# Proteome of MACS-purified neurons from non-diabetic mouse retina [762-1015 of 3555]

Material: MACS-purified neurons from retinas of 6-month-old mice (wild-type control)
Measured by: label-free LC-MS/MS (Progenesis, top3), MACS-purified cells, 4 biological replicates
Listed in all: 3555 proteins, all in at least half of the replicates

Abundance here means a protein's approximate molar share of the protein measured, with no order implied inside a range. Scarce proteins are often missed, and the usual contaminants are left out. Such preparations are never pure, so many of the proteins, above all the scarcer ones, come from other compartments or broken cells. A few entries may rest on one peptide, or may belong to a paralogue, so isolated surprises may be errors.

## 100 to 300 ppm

| gene | protein |
| --- | --- |
| ACTL6A |  |
| ADPGK | Adpgk |
| AGO2 |  |
| AOX3 |  |
| APEH |  |
| BBS4 |  |
| CCDC47 |  |
| CLIC1 |  |
| COPS3 |  |
| CTNNB1 | Ctnnb1 |
| DEK |  |
| DNAJC6 | Dnajc6 |
| DNM1L |  |
| EIF3A |  |
| EIF3D |  |
| FASN |  |
| FOLH1 |  |
| GSTZ1 |  |
| HDAC2 |  |
| ICOSL | Icosl |
| LRRC59 |  |
| MT-CYTB |  |
| MTCH1 |  |
| MYO6 |  |
| PACSIN2 | Pacsin2 |
| PDE6G |  |
| PFAS |  |
| PITPNM1 | Pitpnm1 |
| PPP1R12B |  |
| PRKCSH | Prkcsh |
| PRPSAP2 | Prpsap2 |
| PSMA1 |  |
| RAB5A |  |
| RNMT |  |
| RPS6 |  |
| RPS7 |  |
| SDR39U1 |  |
| SKIV2L2 |  |
| SKP1A |  |
| STRBP | Strbp |
| THEM6 |  |
| TMPO |  |
| TMX3 |  |
| TOMM22 |  |
| TRNT1 |  |
| TUBB3 |  |
| UBA2 |  |
| WARS |  |

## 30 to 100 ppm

| symbol | protein name | matched species |
| --- | --- | --- |
| ABCE1 |  |  |
| ACADL | Acadl |  |
| ACOT13 |  |  |
| ACOT9 |  |  |
| ACSL1 |  |  |
| ADD1 |  |  |
| AFG3L2 |  |  |
| AK3 |  |  |
| ALDH2 |  |  |
| ALDH9A1 |  |  |
| ANXA7 |  |  |
| AP1G1 |  |  |
| AP1M1 |  |  |
| AP3B2 |  |  |
| AQP1 |  |  |
| ARCN1 |  |  |
| ARHGDIA | Arhgdia |  |
| ARMC10 |  |  |
| ARPC4 |  |  |
| ASRGL1 | Asrgl1 |  |
| ATAD1 |  |  |
| ATP5H |  |  |
| BUB3 |  |  |
| CALB1 |  |  |
| CAP1 |  |  |
| CAR12 |  |  |
| CARKD | Carkd |  |
| CDC23 |  |  |
| CDH2 |  |  |
| CEND1 |  |  |
| CFL1 |  |  |
| CHAD |  |  |
| CLASP2 | Clasp2 |  |
| COA3 |  |  |
| COPA |  |  |
| COPB1 |  |  |
| COPB2 |  |  |
| COPS7A |  |  |
| COPZ1 |  |  |
| COX5A |  |  |
| CP |  |  |
| CRNKL1 | Crnkl1 |  |
| CRYM |  |  |
| CUL1 |  |  |
| DARS |  |  |
| DCHS2 |  |  |
| DDX23 |  |  |
| DGUOK | Dguok |  |
| DHRS7 |  |  |
| DLG4 |  |  |
| DMXL2 |  |  |
| DNPEP | Dnpep |  |
| DPP3 |  |  |
| DRG1 |  |  |
| EIF4G2 |  |  |
| EPHX2 |  |  |
| ERGIC1 | Ergic1 |  |
| ETFA |  |  |
| FANCB | Fancb |  |
| FARSA | Farsa |  |
| FKBP8 |  |  |
| FN3KRP |  |  |
| FXYD1 |  |  |
| GABRG2 | Gabrg2 |  |
| GBE1 |  |  |
| GDAP1 |  |  |
| GHITM | Ghitm |  |
| GM10662 |  |  |
| GM11744 |  |  |
| GM8394 |  |  |
| GNAS |  |  |
| GNG13 |  |  |
| GRHPR | Grhpr |  |
| GSK3B |  |  |
| GSTM5 |  |  |
| GUCY1B3 |  |  |
| H13 |  |  |
| HADH |  |  |
| HADHB | Hadhb |  |
| HAGH |  |  |
| HCN1 |  |  |
| HDGF |  |  |
| HMGN5 |  |  |
| HNRNPF | Hnrnpf |  |
| HNRNPLL | Hnrnpll |  |
| HNRNPM | Hnrnpm |  |
| HP1BP3 |  |  |
| HSD17B10 |  |  |
| HSPA12A |  |  |
| ICMT |  |  |
| IVD |  |  |
| KCNB1 |  |  |
| LANCL1 | Lancl1 |  |
| LYPLA1 | Lypla1 |  |
| MACROD1 | Macrod1 |  |
| MADD |  |  |
| MAN1B1 |  |  |
| MAT2A |  |  |
| MIF |  |  |
| MINOS1 | Minos1 |  |
| MPC1 |  |  |
| MPP2 |  |  |
| MPST |  |  |
| MTFP1 |  |  |
| MTX2 |  |  |
| MXRA7 |  |  |
| MYO5A |  |  |
| NARS |  |  |
| NCBP1 |  |  |
| NCLN |  |  |
| NDRG3 |  |  |
| NDUFA12 | Ndufa12 |  |
| NDUFA3 | Ndufa3 |  |
| NDUFB6 | Ndufb6 |  |
| NDUFS8 | Ndufs8 |  |
| NF1 |  |  |
| NIPSNAP1 | Nipsnap1 |  |
| NMT1 |  |  |
| NR1I3 |  |  |
| NUDT21 |  |  |
| OLA1 |  |  |
| Olfr491 | Olfactory receptor | Phodopus roborovskii |
| PACSIN1 | Pacsin1 |  |
| PAFAH1B1 | Pafah1b1 |  |
| PAICS | Paics |  |
| PAK2 |  |  |
| PDS5B |  |  |
| PFKFB2 | Pfkfb2 |  |
| PGM2L1 |  |  |
| PPM1E |  |  |
| PPP3CA |  |  |
| PREPL | Prepl |  |
| PRKACB | Prkacb |  |
| PSAP |  |  |
| PSAT1 |  |  |
| PSMA2 |  |  |
| PSMA6 |  |  |
| PSMC2 |  |  |
| PSMC4 |  |  |
| PSMD13 |  |  |
| RAB21 |  |  |
| RAB3C |  |  |
| RBBP7 |  |  |
| RBBP9 |  |  |
| RDH8 |  |  |
| RPL10 |  |  |
| RPL13A |  |  |
| RPL17 |  |  |
| RPL22 |  |  |
| RPL27 |  |  |
| RPL3 |  |  |
| RPL6 |  |  |
| RPL7 |  |  |
| RPL7A-PS3 |  |  |
| RPL8 |  |  |
| RPS11 |  |  |
| RPS16 |  |  |
| RPS2 |  |  |
| RPS26 |  |  |
| RPS9 |  |  |
| RTCB |  |  |
| RUFY3 |  |  |
| RUVBL1 | Ruvbl1 |  |
| RUVBL2 | Ruvbl2 |  |
| SARS |  |  |
| SCCPDH | Sccpdh |  |
| SCRN1 |  |  |
| SCRN3 |  |  |
| SELENBP1 | Selenbp1 |  |
| SEPT6 |  |  |
| SF3A3 |  |  |
| SF3B1 |  |  |
| SLC2A3 |  |  |
| SLC6A6 |  |  |
| SMC1A |  |  |
| SMC3 |  |  |
| SMU1 |  |  |
| SNRNP70 | Snrnp70 |  |
| SSR1 |  |  |
| STT3B |  |  |
| SYNGR3 | Syngr3 |  |
| TARS |  |  |
| TCP11L2 |  |  |
| TFG |  |  |
| TFRC |  |  |
| THOP1 |  |  |
| TMED4 |  |  |
| TMEM126A | Transmembrane protein 126A | Astyanax mexicanus |
| TMEM230 | Transmembrane protein 230 | Trichinella britovi |
| TMEM30A |  |  |
| TOMM20 |  |  |
| TOMM40 |  |  |
| TSNAX | Tsnax |  |
| TTC8 |  |  |
| TUBAL3 | Tubal3 |  |
| UBA3 |  |  |
| UBE2E3 |  |  |
| UCHL1 |  |  |
| UGGT1 |  |  |
| USP7 |  |  |
| VARS |  |  |
| VPS26B |  |  |
| WDR17 |  |  |
| XPO1 |  |  |
| XRN2 |  |  |
| ZADH2 |  |  |